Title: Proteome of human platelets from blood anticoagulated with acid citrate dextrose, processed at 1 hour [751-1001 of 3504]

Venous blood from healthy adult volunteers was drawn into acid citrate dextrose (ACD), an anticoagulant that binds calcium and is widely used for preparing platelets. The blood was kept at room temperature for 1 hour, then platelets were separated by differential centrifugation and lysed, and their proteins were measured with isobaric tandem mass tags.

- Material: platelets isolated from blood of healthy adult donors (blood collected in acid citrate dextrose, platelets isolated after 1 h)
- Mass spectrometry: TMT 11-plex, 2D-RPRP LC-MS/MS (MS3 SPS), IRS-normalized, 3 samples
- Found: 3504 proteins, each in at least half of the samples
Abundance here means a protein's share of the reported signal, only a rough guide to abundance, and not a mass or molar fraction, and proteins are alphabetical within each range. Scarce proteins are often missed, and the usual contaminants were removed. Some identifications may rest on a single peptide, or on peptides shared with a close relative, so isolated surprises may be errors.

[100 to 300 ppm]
ABCE1; ACAD9; ACADSB; ACTR10; ADD1; ADD3; AGPS; AIMP1; AK2; AKT2; ALDH16A1; ALDH4A1; ANGPT1.
ANXA11; ANXA2; ANXA3; APLP2; APMAP; APOH; APRT; ARFGEF1; ASL; ATG3; ATL3; ATP2C1; ATP5F1EP2.
ATP5IF1; ATP6V0A1; ATP6V1B2; ATP8A1; BAX; BROX; BSG; CA13; CAD; CAST; CCDC6; CCS; CD226.
CD46; CDS2; CDV3; CELF2; CFB; CFH; CHCHD3; CHMP2A; CISD2; CLDN5; CLIC4; CMTM5; COPG2.
COX6B1; COX6C; CPT2; CSNK2A2; CTSA; CUL3; DDAH2; DDX1; DDX3X; DENND2C; DERA; DHRS4; DHX29.
DLST; DNAJC3; DOCK11; DOCK5; DOCK8; DPP3; DSP; DTD1; DTYMK; EEF2; EHD4; EIF2S2; EIF3I.
EIF4G3; EML2; EPB41; EPRS1; ETF1; FARSB; FHL2; FKBP2; FKBP5; GBE1; GCSAML; GGH; GK.
GLCE; GMFG; GMPR; GOT1; GPX4; GRIPAP1; GRK6; H3C1; HPRT1; HSD17B10; HSD17B11; HSPH1; IGHA1.
IGHG1; IKBKG; INAFM2; INPP4B; INPP5A; IPO7; ITGB5; KARS1; KGD4; KNG1; LRRFIP1; LYPLA2; MAP2K3.
MAPK1; MAPKAPK2; METAP1; MICAL1; MICU1; MOB3C; MOB4; MTDH; MYDGF; MYL12A; MYL9; MYO5A; MYO9B.
NAP1L4; NCKIPSD; NDUFA7; NDUFB6; NDUFS5; NEK9; NME1; NSF; NUCB2; OPA1; OPTN; OSBP; OTUB1.
OVOL3; PABPC1; PAICS; PCBP1; PDE3A; PDHA1; PHB1; PITPNM2; PLAA; PLCG2; PLXNA4; PNKD; PPP3R1.
PRDX2; PRKACA; PRKACB; PRKCQ; PRXL2B; PSMA2; PSMA4; PSMB8; PSMD11; PSMD13; PSMD9; PTK2B; PTPRA.
QDPR; RAB21; RAB4B; RAB8B; RAP1GDS1; RASA1; RELCH; RER1; RGS6; RHEB; RHOF; RHOG; RIPOR3.
RPIA; RRAS; RRBP1; RUVBL1; SAR1A; SARG; SBDS; SCAMP3; SCP2; SEC22B; SEC23A; SEPTIN11; SEPTIN6.
SERPINC1; SERPINE1; SLC16A3; SLC25A1; SLC25A11; SLC25A15; SLC25A24; SLMAP; SNX3; SORD; STK10; STK4; STMN1.
STON2; STX4; SUCLA2; SUGT1; SUSD1; TBC1D10B; TC2N; TIMP3; TKFC; TNS1; TRIM21; TRIM25; TSPAN33.
TTYH3; TXNRD1; UBE2M; UBE2V1; UMPS; UQCRB; USP47; VAMP7; VAV1; VBP1; VPS13A; VPS26B; VPS4B.
VSIR; VTN; ZNF185.

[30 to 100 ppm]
HINT1; IDH3A; KDELR1; MPST; PFKM; PGLS; PI4KA; PSMD12; SEPTIN9; SRGN; TOR4A; UBE2J1; USO1; VAV3.